Iron-sulfur cluster assembly 1 homolog, mitochondrial (AK157302) in Mus musculus

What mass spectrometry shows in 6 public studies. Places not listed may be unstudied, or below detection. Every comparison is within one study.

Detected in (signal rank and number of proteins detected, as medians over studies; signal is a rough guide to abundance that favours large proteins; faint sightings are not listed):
  cardiomyocytes  #1300 of 5500 (1 study)
  reticulocytes  #1800 of 2700 (1 study)
  MH22a cells  #3800 of 6300 (1 study)
  small intestine epithelium  #3300 of 4900 (1 study)
  NSC-34 cells  #4200 of 6300 (1 study)
  fibroblasts  #4800 of 7900 (1 study)

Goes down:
  Maea conditional knockout (Vav1-Cre) vs wild type, in sorted blood reticulocytes of mice: 1.6× (n=2)